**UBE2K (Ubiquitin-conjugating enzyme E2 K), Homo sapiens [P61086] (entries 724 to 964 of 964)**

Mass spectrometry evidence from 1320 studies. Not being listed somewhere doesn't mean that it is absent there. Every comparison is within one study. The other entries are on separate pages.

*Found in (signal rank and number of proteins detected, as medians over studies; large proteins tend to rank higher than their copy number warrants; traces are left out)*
- right atrium	no. 2500 of 5200 (2 studies, 2400 to 2700)
- SF188 cells	no. 1800 of 2800 (1 study)
- intermediate monocytes	no. 2300 of 4100 (1 study)
- HFFF-TERT fibroblasts (Homo sapiens with Human betaherpesvirus 5)	no. 3000 of 7000 (2 studies, 2100 to 3800)
- glioblastoma tumor	no. 2000 of 3100 (1 study)
- NCH82 cells	no. 1800 of 2600 (1 study)
- thymus	no. 2000 of 3100 (1 study)
- valve interstitial cells	no. 3100 of 7600 (1 study)
- pluripotent stem cell-derived neurons	no. 2300 of 4100 (1 study)
- epidermis of skin equivalent	no. 2200 of 3700 (1 study)
- cardiac microtissue	no. 2100 of 3300 (1 study)
- skull bone marrow	no. 2400 of 4300 (1 study)
- left atrium	no. 2700 of 5300 (1 study)
- liver sinusoidal endothelial cells	no. 3100 of 6800 (1 study)
- ovary	no. 2200 of 3600 (2 studies, 1300 to 3100)
- SiHa cells (Homo sapiens with Human papillomavirus type 16)	no. 2300 of 3900 (1 study)
- conventional CD4+ T cells	no. 2000 of 3000 (1 study)
- high-grade glioma	no. 2500 of 4600 (1 study)
- temporal cortex	no. 2600 of 4800 (2 studies, 2000 to 3300)
- fibroblasts (Homo sapiens with Human betaherpesvirus 5)	no. 3200 of 6900 (1 study)
- Huh7 cells (Homo sapiens with MERS coronavirus)	no. 3200 of 6900 (1 study)
- CD3+ T cells	no. 2200 of 3100 (1 study)
- liver spheroids	no. 3000 of 5900 (1 study)
- SW480 and SW620 cells	no. 2400 of 3700 (1 study)
- MUTZ-3 cells	no. 2500 of 4200 (1 study)
- ovarian carcinoma	no. 2700 of 4400 (1 study)
- urothelial cells	no. 3500 of 7500 (1 study)
- urothelial cells (Homo sapiens with BK polyomavirus)	no. 3500 of 7500 (1 study)
- pancreatic islets	no. 2800 of 4700 (3 studies, 2100 to 3100)
- parietal cortex	no. 2500 of 3700 (1 study)
- OV231 cells	no. 3500 of 7200 (1 study)
- vertebra bone marrow	no. 3100 of 5400 (1 study)
- PEO1 cells	no. 3300 of 6300 (1 study)
- proximal tubular epithelial cells	no. 3400 of 6400 (1 study)
- HSMM-C3 cells	no. 2800 of 4100 (1 study)
- skin tumor	no. 3600 of 6500 (1 study)
- HaCaT cells (Homo sapiens with Human alphaherpesvirus 1)	no. 3500 of 5800 (1 study)
- carotid atherosclerotic plaque	no. 3000 of 4400 (1 study)
- craniopharyngioma	no. 3400 of 5300 (1 study)
- hepatic stellate cells	no. 3800 of 6400 (1 study)
- renal proximal tubular epithelial cells	no. 4300 of 7500 (1 study)
- astrocytes (Homo sapiens with Severe acute respiratory syndrome coronavirus 2)	no. 3800 of 5600 (1 study)
- renal proximal tubular epithelial cells (Homo sapiens with BK polyomavirus)	no. 4400 of 7500 (1 study)
- astrocytes (Homo sapiens with Human immunodeficiency virus 1 with Severe acute respiratory syndrome coronavirus 2)	no. 3800 of 5600 (1 study)
- cultured adipocytes	no. 4100 of 6000 (1 study)
- thoracic aorta	no. 4500 of 6800 (1 study)
- TIG-3 cells	no. 4500 of 6700 (1 study)
- metastatic pancreatic ductal adenocarcinoma tumor	no. 4700 of 7000 (1 study)
- N/TERT-1 keratinocytes	no. 4700 of 6900 (1 study)

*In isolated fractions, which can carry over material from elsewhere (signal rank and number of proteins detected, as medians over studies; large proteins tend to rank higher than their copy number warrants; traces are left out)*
- DOK cells, migrasomes	no. 45 of 2300 (1 study)
- amniotic mesenchymal stem cells, culture medium	no. 190 of 970 (1 study)
- NCI-H358 cells in decellularized lung scaffold, extracellular matrix extract (Homo sapiens with Rattus norvegicus)	no. 330 of 3000 (1 study)
- HEK293F cells, cytosol	no. 330 of 2900 (1 study)
- amniotic epithelial cells, culture medium	no. 180 of 890 (1 study)
- THP-1 cells, culture medium	no. 300 of 2000 (1 study)
- BEAS-2B cells, cytoplasm	no. 420 of 3800 (1 study)
- IMR-90 cells, soluble fraction	no. 630 of 7100 (1 study)
- MDA-MB-231 cells, cytosol	no. 520 of 4200 (1 study)
- PANC-1 cells, culture medium	no. 430 of 2800 (1 study)
- MDA-MB-231 cells, membranes	no. 590 of 4300 (1 study)
- COLO 205 cells, culture medium	no. 420 of 2200 (1 study)
- induced pluripotent stem cells, culture medium	no. 360 of 1600 (1 study)
- HEK293 cells, soluble fraction	no. 620 of 4300 (1 study)
- LoVo cells, culture medium	no. 460 of 2100 (1 study)
- HEK293 cells, culture medium	no. 500 of 2500 (1 study)
- HIPEC cells, extracellular vesicles (Homo sapiens with Human betaherpesvirus 5)	no. 480 of 2300 (1 study)
- HEK293 cells, cytosol	no. 600 of 3500 (1 study)
- HCT116 cells, culture medium	no. 520 of 2400 (2 studies, 440 to 600)
- HIPEC cells, extracellular vesicles	no. 520 of 2200 (1 study)
- neuroblastoma xenograft, plasma membrane	no. 750 of 4500 (1 study)
- LS1034 cells, culture medium	no. 860 of 5700 (1 study)
- MDA-MB-231 cells, culture medium	no. 570 of 2500 (2 studies, 300 to 840)
- Caco-2 cells, culture medium	no. 520 of 2000 (1 study)
- U937 cells, culture medium	no. 540 of 2100 (1 study)
- HT-29 cells, culture medium	no. 550 of 2200 (1 study)
- fibroblasts, culture medium	no. 490 of 1700 (1 study)
- fibroblasts, cytosol	no. 930 of 6100 (1 study)
- colorectal cancer organoids, culture medium	no. 750 of 3700 (1 study)
- foreskin fibroblasts, cytoplasm	no. 960 of 5900 (1 study)
- KG-1a cells, SMA-resistant membranes	no. 650 of 2700 (1 study)
- HCT116 cells, cytoplasm	no. 720 of 3200 (1 study)
- fibroblasts, cytosol (Homo sapiens with Murine respirovirus)	no. 970 of 5900 (1 study)
- HUVEC, culture medium	no. 710 of 3100 (1 study)
- HPDE cells, culture medium	no. 570 of 2000 (1 study)
- 3D bone model, culture medium	no. 620 of 2300 (1 study)
- MDA-MB-231 cells, nucleus	no. 970 of 4600 (1 study)
- HEK293F cells, cytoplasm	no. 1100 of 5700 (1 study)
- lung cancer cell lines, culture medium	no. 930 of 4100 (1 study)
- pancreatic cancer cell lines, culture medium	no. 950 of 4100 (1 study)
- K562 cells, NP-40-soluble fraction	no. 1100 of 5400 (1 study)
- HNSCC cell lines, culture medium	no. 820 of 3000 (1 study)
- BLaER1 cells, chromatin	no. 1100 of 4800 (1 study)
- pancreatic ductal adenocarcinoma cells, secretome	no. 870 of 3100 (1 study)
- naive pluripotent stem cells, chromatin	no. 1200 of 5600 (1 study)
- SW480 cells, culture medium	no. 1100 of 5100 (1 study)
- colorectal cancer cell lines, culture medium	no. 1000 of 4100 (1 study)
- cancer-associated fibroblasts, culture medium	no. 1000 of 4100 (1 study)
- angular gyrus, sarkosyl-insoluble fraction	no. 1100 of 4000 (1 study)
- engineered vascular tissue, soluble extract	no. 1600 of 8100 (1 study)
- HEK293T cells, microsomes	no. 1500 of 6400 (1 study)
- hippocampus, lysis buffer extract	no. 1300 of 4300 (1 study)
- LAPC-4 cells, extracellular vesicles	no. 1700 of 5600 (1 study)
- engineered vascular tissue, ECM-enriched extract (guanidine)	no. 2100 of 7800 (1 study)
- A549 cells, late endosomes (Homo sapiens with Influenza A virus)	no. 2000 of 7200 (1 study)

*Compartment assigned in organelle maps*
- cytosol	U2OS cells, Flp-In 293 cells, HFFF2 cells, HEK293 cells, SGBS adipocytes, SGBS preadipocytes, iNeurons, iPSC-CMs, CFBE41o- cells, A549 cells

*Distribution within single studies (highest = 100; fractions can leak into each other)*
- soft tissue cancer cell lines 100, bone cancer cell lines 83, haematopoietic and lymphoid cancer cell lines 82, autonomic ganglia cancer cell lines 75, down to biliary tract cancer cell lines 32
- NB4 cells 100, EOL-1 cells 99, PL-21 cells 85, MM6 cells 75, down to KG-1 cells 26
- SK-MEL-1 cells 100, A375 cells 53, SH-4 cells 32, RPMI-7951 cells 25, down to SK-MEL-3 cells 22
- TT cells 100, SU.86.86 cells 67, COR-L24 cells 53, KYSE-270 cells 27
- embryonic stem cells 100, 2102Ep cells 66, foreskin fibroblasts 42
- CAL-33 cells 100, SK-N-AS cells 79, HEK293T cells 61, Jurkat cells 45
- Hep3B cells 100, HLF cells 80, HLE cells 62, Huh7 cells 46, down to SNU-387 cells 19
- K562 cells 100, SK-MEL-2 cells 75, MCF7 cells 71, NCI-H1975 cells 68, down to Jurkat cells 38
- Panc 10.05 cells 100, SW1990 cells 99, AsPC-1 cells 87, MIA PaCa-2 cells 75, down to HPAC cells 42
- Hep3B cells 100, HLF cells 80, HLE cells 62, Huh7 cells 46, down to SNU-387 cells 18
- ES-2 cells 100, A2780 cells 88, CaOV3 cells 71, NIH:OVCAR-3 cells 57, down to OVSAHO cells 33
- reticulocytes 100, red blood cells 95, bone marrow reticulocytes 34
- fractions of neural stem cells: cytosol 100, whole 82, nucleus 24
- fractions of HEK293T cells: whole 100, microsomes 69, REEP5-positive ER membrane vesicles 47
- fractions of MDA-MB-231 cells: large extracellular vesicles 100, blebbisomes 99, motile vesicles 63, small extracellular vesicles 41

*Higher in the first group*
- PeS-9 (4 µM, 48 h) vs DMSO vehicle — human 22Rv1 prostate cancer cells — 2.5-fold (n=3)
- thalidomide-degrader-resistant vs parental — human A1847 ovarian cancer cells — 1.6-fold (n=4)
- EBV infection (4 days) vs uninfected — primary B cells isolated from human peripheral blood and cultured — 1.5-fold (n=3)
- EBV infection (7 days) vs uninfected — primary B cells isolated from human peripheral blood and cultured — 1.5-fold (n=3)
- EBV infection (14 days) vs uninfected — primary B cells isolated from human peripheral blood and cultured — 1.5-fold (n=3)
- EBV infection (28 days) vs uninfected — primary B cells isolated from human peripheral blood and cultured — 1.4-fold (n=3)
- 24 h after induction vs uninduced, both DMSO vehicle — chromatin fraction of human BLaER1 cells — 1.6-fold (n=3)
- 3D culture vs 2D culture — human C3A hepatocellular carcinoma cells — 1.5-fold (n=3)
- SARS-CoV-2 infection (24 h) vs mock — human Calu-3 cells — 1.4-fold (n=3)
- hESC-macrophage engraftment vs no macrophages, day 3 — engineered cardiac microtissues from human embryonic stem cell-derived cardiomyocytes and fibroblasts — 1.6-fold (n=7)
- influenza A virus infection vs mock — human cultured cells — 1.6-fold (n=3)
- Inflachromene (5 days) vs untreated — proliferative early-passage human IMR90 lung fibroblasts — 1.6-fold (n=3)
- iPSC 201B7 vs parental dermal fibroblasts — human induced pluripotent stem cells 201B7 vs human dermal fibroblasts HDF1388 in culture — 2.2-fold (n=3)
- chronic BRAF-inhibitor resistant vs parental, both DMSO-treated — human K029A melanoma cells — 2.2-fold (n=3)
- ATP6V1E1 knockdown vs non-targeting control — lysosomes isolated by Lyso-IP from human K562 CRISPRi cells (total lysosomal extract) — 1.7-fold (n=3)
- chromophobe renal cell carcinoma tumour vs adjacent healthy kidney tissue — adjacent non-tumour kidney tissue from patients with chromophobe renal cell carcinoma — 1.5-fold (n=10)
- formalin-fixed paraffin-embedded vs fresh frozen preservation — WHO grade I meningioma tumour tissue from patients — 1.8-fold (n=8)
- acinar cell carcinoma vs normal — formalin-fixed paraffin-embedded pancreas tissue from people — 1.7-fold (n=9)
- pancreatoblastoma vs normal — formalin-fixed paraffin-embedded pancreas tissue from people — 1.6-fold (n=9)
- postoperative leakage vs no leakage, day 1 after surgery — postoperative abdominal drain fluid from patients after pancreatic surgery — 1.6-fold (n=14)
- early-onset Alzheimer's disease vs age-matched cognitively unimpaired younger controls — post-mortem middle temporal lobe grey matter from human donors — 1.8-fold (n=11)
- TNF plus cycloheximide (4 h) vs before treatment — culture supernatant of human THP-1 cells — 1.7-fold (n=4)
- TNF plus cycloheximide (24 h) vs before treatment — culture supernatant of human THP-1 cells — 1.7-fold (n=4)
- temozolomide for 6 days vs untreated — human U251 glioblastoma cells under continuous temozolomide treatment — 1.5-fold (n=5)
- reconditioning with whole blood vs decellularized — tissue-engineered human veins — 1.3-fold (n=15)

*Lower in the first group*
- RTCB knockout vs non-targeting control, both pre-treated with interferon alpha — human A549 lung adenocarcinoma cells pre-treated with interferon alpha — 1.5-fold (n=4)
- term vs second trimester gestation — extracellular vesicles isolated from human amniotic fluid — 2.2-fold (n=6)
- bone marrow (immature) reticulocytes vs circulating reticulocytes — human bone marrow reticulocytes vs human circulating reticulocytes isolated from peripheral blood — 3-fold (n=4)
- day 25 vs day 0 of differentiation — human cerebral organoids derived from stem cells — 1.4-fold (n=4)
- day 43 vs day 0 of differentiation — human cerebral organoids derived from stem cells — 1.4-fold (n=4)
- day 70 vs day 0 of differentiation — human cerebral organoids derived from stem cells — 1.3-fold (n=4)
- day 120 vs day 0 of differentiation — human cerebral organoids derived from stem cells — 1.3-fold (n=4)
- cortical organoids (IDMA medium) vs undifferentiated iPSCs — 10-week cortical organoids differentiated from human induced pluripotent stem cells vs human induced pluripotent stem cells (UCLiOO017-A-1 line) — 2.4-fold (n=3)
- cortical organoids (BrainPhys medium) vs undifferentiated iPSCs — 10-week cortical organoids differentiated from human induced pluripotent stem cells vs human induced pluripotent stem cells (UCLiOO017-A-1 line) — 3.4-fold (n=3)
- 30 days of differentiation vs undifferentiated stem cells — human neocortex-derived neuroepithelial stem cell cultures — 2.6-fold (n=3)
- 60 days of differentiation vs undifferentiated stem cells — human neocortex-derived neuroepithelial stem cell cultures — 3.7-fold (n=3)
- 90 days of differentiation vs undifferentiated stem cells — human neocortex-derived neuroepithelial stem cell cultures — 2.5-fold (n=3)
- 120 days of differentiation vs undifferentiated stem cells — human neocortex-derived neuroepithelial stem cell cultures — 3.8-fold (n=2)
- Barrett's esophagus vs normal esophagus — esophageal biopsies from humans — 3-fold (n=5)
- YRDC knockdown vs control knockdown, both in high threonine medium — human GSC456 glioblastoma stem cells — 1.3-fold (n=4)
- MRPS27 knockout vs wild type — human HEK293 cells — 1.8-fold (n=4)
- cPDS vs untreated — human HEK293T cells — 1.6-fold (n=5)
- MG132 (from 2 h after infection) vs no MG132, in vaccinia virus infection at 12 h — human HFFF-TERT fibroblasts — 1.4-fold (n=3)
- Ngn2-induced neurons (18 days) vs hiPSCs — human hiPSC-derived Ngn2-induced neurons vs human hiPSCs — 2.5-fold (n=2)
- day 4 vs day 0 of neuronal differentiation — H9 human embryonic stem cells differentiating into induced neurons by NGN2 induction — 1.3-fold (n=2)
- day 6 vs day 0 of neuronal differentiation — H9 human embryonic stem cells differentiating into induced neurons by NGN2 induction — 1.5-fold (n=2)
- day 8 vs day 0 of neuronal differentiation — H9 human embryonic stem cells differentiating into induced neurons by NGN2 induction — 1.5-fold (n=2)
- day 10 vs day 0 of neuronal differentiation — H9 human embryonic stem cells differentiating into induced neurons by NGN2 induction — 1.4-fold (n=2)
- day 12 vs day 0 of neuronal differentiation — H9 human embryonic stem cells differentiating into induced neurons by NGN2 induction — 1.6-fold (n=2)
- 9 days of differentiation vs undifferentiated iPSCs — human iPSC-derived NGN2-induced glial-free excitatory neurons (igNeurons) differentiated from iPSCs — 2.4-fold (n=3)
- day 40 neurons vs undifferentiated iPSCs — human iPSC-derived NGN2-induced glial-free excitatory neurons (igNeurons) differentiated from iPSCs — 2.5-fold (n=3)
- day 7 of neuronal induction vs undifferentiated iPSCs — human iPSC-derived cells carrying doxycycline-inducible NGN2, cultured feeder-free — 1.6-fold (n=3)
- day 14 of neuronal induction vs undifferentiated iPSCs — human iPSC-derived cells carrying doxycycline-inducible NGN2, cultured feeder-free — 2.3-fold (n=3)
- aneurysm tissue without thrombus vs control aorta — infrarenal abdominal aorta tissue from human adults — 3.8-fold (n=5)
- day 60 vs day 5 of maturation, wild type — human iPSC-derived cardiomyocytes — 2.4-fold (n=3)
- day 60 vs day 5 of maturation, cTnC D65A mutant — human iPSC-derived cardiomyocytes — 1.8-fold (n=3)
- day 7 of neuronal differentiation vs undifferentiated iPSCs — human KOLF2.1J iPSCs differentiated into neurons in culture — 1.7-fold (n=5)
- day 14 of neuronal differentiation vs undifferentiated iPSCs — human KOLF2.1J iPSCs differentiated into neurons in culture — 1.5-fold (n=5)
- day 21 of neuronal differentiation vs undifferentiated iPSCs — human KOLF2.1J iPSCs differentiated into neurons in culture — 1.7-fold (n=5)
- day 28 of neuronal differentiation vs undifferentiated iPSCs — human KOLF2.1J iPSCs differentiated into neurons in culture — 1.5-fold (n=5)
- day 5 vs day 3 of doxycycline-induced NGN3 differentiation — human NGN3-inducible iPSC-derived neurons (NGN3m line) differentiated in culture — 1.7-fold (n=3)
- HSV-1 (MOI 1, 5 days) vs mock infection — human iPSC-derived (KOLF2.1J) neurons differentiated for 21 days — 1.9-fold (n=3)
- day 7 of differentiation vs day 0 iPSCs — human Ff-I01 iPSCs differentiated into hepatocyte-like cells in 2D culture — 2.1-fold (n=3)
- day 9 of differentiation vs day 0 iPSCs — human Ff-I01 iPSCs differentiated into hepatocyte-like cells in 2D culture — 2.2-fold (n=3)
- day 11 of differentiation vs day 0 iPSCs — human Ff-I01 iPSCs differentiated into hepatocyte-like cells in 2D culture — 2.4-fold (n=3)
- day 13 of differentiation vs day 0 iPSCs — human Ff-I01 iPSCs differentiated into hepatocyte-like cells in 2D culture — 2.5-fold (n=3); this study has 2 more such comparisons
- CAF-induced MDSC vs immature dendritic cells — monocyte-derived myeloid cells from healthy human blood donors — 1.7-fold (n=3)
- day 21 neural stem cells vs day 0 iPSCs — 3D neural stem cell spheroids derived from human SBAD2 iPSCs by neural induction vs human SBAD2 induced pluripotent stem cells — 2.3-fold (n=5)
- PRLX-93936 (500 nM, 10 h) vs DMSO — human PANC-1 pancreatic cancer cells — 1.7-fold (n=3)
- 500 nM brequinar (7 days) vs DMSO — human PaTu-8902 pancreatic cancer cells — 1.5-fold (n=3)
- PC3 prostate cancer cells vs benign RWPE-1 cells, both in MEM — human PC3 prostate cancer cells vs human RWPE-1 benign prostate epithelial cells — 1.9-fold (n=3)
- day 8 vs day 0 of neuronal induction, 2D culture — human ReNcell neural stem cells differentiated into neurons — 1.7-fold (n=2)
- day 18 vs day 0 of neuronal induction, 2D culture — human ReNcell neural stem cells differentiated into neurons — 1.6-fold (n=2)
- day 8 vs day 0 of neuronal induction, 3D culture — human ReNcell neural stem cells differentiated into neurons — 1.7-fold (n=2)
- day 18 vs day 0 of neuronal induction, 3D culture — human ReNcell neural stem cells differentiated into neurons — 2.1-fold (n=2)
- retinoic acid in 10% FBS for 6 days vs undifferentiated — human SH-SY5Y neuroblastoma cells — 2-fold (n=3)
- retinoic acid then retinoic acid plus TPA in 10% FBS for 6 days vs undifferentiated — human SH-SY5Y neuroblastoma cells — 1.7-fold (n=3)
- MZ1-resistant vs parental — human SUM159 breast cancer cells — 1.6-fold (n=4)
- TNF plus Smac mimetic plus IDN-6556 (7 h) vs untreated — culture supernatant of human U937 cells — 1.5-fold (n=4)

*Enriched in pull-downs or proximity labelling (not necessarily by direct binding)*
- FLAG-AK2 pull-down vs empty vector pull-down, both SDA crosslinked in cells — anti-FLAG pull-downs from human 293 cells transfected with FLAG-AK2 vs anti-FLAG pull-downs from human 293 cells transfected with empty vector — 2.9-fold (n=3)
- 3xFLAG-AMBRA1 pull-down vs 3xFLAG alone — anti-FLAG pull-downs from human CHLA-266 atypical teratoid rhabdoid tumor cells — 2.7-fold (n=5)
- Ub-ADPr probe pull-down vs Ub75 control probe, without H2O2 — streptavidin pull-downs of biotinylated ubiquitin probes from human cell lysate — quantified only in Ub-ADPr no H2O2 (n=3)
- ubiquitin bait vs empty beads — affinity enrichments from human HEK293 cell extracts — quantified only in Ub (n=3)
- pS65-ubiquitin bait vs empty beads — affinity enrichments from human HEK293 cell extracts — quantified only in pUb (n=3)
- non-hydrolyzable pS65-ubiquitin bait vs empty beads — affinity enrichments from human HEK293 cell extracts — quantified only in nh-pUb (n=3)
- ubiquitin pull-down vs empty beads — Strep-Tactin pull-downs from human HEK293T cell lysate — 1600-fold (n=3)
- TOMM22-FLAG pull-down vs empty vector pull-down — anti-FLAG pull-downs from mitochondria of human HEK293T cells — 4.9-fold (n=4)
- TLR7 probe vs IgG control — streptavidin pull-downs of cell-surface proximity-labelled human MEL562 melanoma cells — 6.7-fold (n=3)
- ubiquitin bait vs empty beads — affinity enrichments from human SH-SY5Y cell extracts — 130-fold (n=3)
- pS65-ubiquitin bait vs empty beads — affinity enrichments from human SH-SY5Y cell extracts — 30-fold (n=3)
- non-hydrolyzable pS65-ubiquitin bait vs empty beads — affinity enrichments from human SH-SY5Y cell extracts — 52-fold (n=3)
- RNF4-TULIP2 pull-down vs RNF4-TULIP2-ΔGG pull-down — Ni-NTA pull-downs of RNF4-TULIP2 constructs from human U2OS cells — quantified only in RNF4-TULIP2 (n=2)

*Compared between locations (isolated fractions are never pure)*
- embryonal carcinoma cells vs foreskin fibroblasts — Homo sapiens — 1.7-fold higher (n=3)
- primary adipocytes vs stromal vascular fraction — Homo sapiens — 1.6-fold higher (n=7)
- density fraction 4 (endo-lysosomal-enriched EVs) vs fraction 1 (plasma membrane-enriched EVs) — extracellular vesicles isolated by density gradient from postmortem brain tissue of individuals with Alzheimer's disease — 1.7-fold lower (n=8)
- density fraction 7 (mitochondria-enriched EVs) vs fraction 4 (endo-lysosomal-enriched EVs) — extracellular vesicles isolated by density gradient from postmortem brain tissue of individuals with Alzheimer's disease — 1.9-fold lower (n=8)
- density fraction 8 vs fraction 1 — extracellular vesicles isolated by density gradient from postmortem brain tissue of individuals with Alzheimer's disease — 4.3-fold lower (n=5)
- nucleus vs cytosol, resting cells — Homo sapiens CD4+ T cells — 3.7-fold lower (n=3)
- membrane/organelle fraction vs cytosol, resting cells — Homo sapiens CD4+ T cells — 3.3-fold lower (n=3)
- isolated cerebral vessels vs bulk cortical tissue — cortical brain tissue of healthy adult humans — 5.1-fold lower (n=4)
- embryonic stem cells vs foreskin fibroblasts — Homo sapiens — 2.4-fold higher (n=3)
- fibroblasts vs embryonic stem cells — Homo sapiens — 3.3-fold lower (n=3)
- fibroblasts vs iPSCs — Homo sapiens — 1.6-fold lower (n=3)
- nuclear vs cytoplasmic fraction, mock-infected — Homo sapiens foreskin fibroblasts — 6-fold lower (n=3)
- nuclear fraction vs cytoplasmic fraction — Homo sapiens HEK293F cells — 3.6-fold lower (n=4)
- microsomes vs cell lysate — human HEK293T cells expressing cleavable epitope-tagged REEP5 — 1.5-fold lower (n=3)
- HLE cells vs PH5CH hepatocytes — Homo sapiens — 1.7-fold higher (n=3)
- MoVes vs small EVs — extracellular vesicles from human MDA-MB-231 breast cancer cells — 1.6-fold higher (n=3)
- nucleus vs whole cell input — human neural stem cells — 2.8-fold lower (n=4)
- nucleus vs cytosol — human neural stem cells — 3.8-fold lower (n=4)
- hSYN1::dTomato+ neurons vs SOX2::EGFP+ progenitors at day 40 — Homo sapiens — 1.3-fold lower (n=3)
- hSYN1::dTomato+ neurons vs SOX2::EGFP+ progenitors at day 90 — Homo sapiens — 1.4-fold higher (n=3)
- PC3 vs 22RV1 cells, both vehicle controls in full medium — Homo sapiens — 1.6-fold lower (n=2)
- type II vs type I fibers, before training — Homo sapiens skeletal muscle — 1.9-fold higher (n=12)
- small extracellular vesicles vs cell lysate — human SW480 colorectal cancer cells — 1.8-fold higher (n=3)
- large extracellular vesicles vs cell lysate — human SW480 colorectal cancer cells — 1.7-fold higher (n=3)
- large extracellular vesicles vs cell lysate — human SW620 colorectal cancer cells — 1.5-fold higher (n=3)

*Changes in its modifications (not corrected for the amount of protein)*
- K14 acetylation (P61086): KANSL2 knockout vs wild type — human JJN3 multiple myeloma cells — 1.3-fold higher (n=4)
- K72 ubiquitylation (GlyGly on lysine) (P61086): atrial fibrillation vs sinus rhythm — left atrial appendage tissue of patients undergoing cardiac valve surgery — 1.7-fold lower (n=3)
- S159 phosphorylation (P61086): 10% serum (10 min) vs untreated — human ML-1 cells — 26-fold lower (n=4)
- S199 phosphorylation (P61086): 10% serum (10 min) vs untreated — human MIA PaCa-2 cells — 14-fold lower (n=4)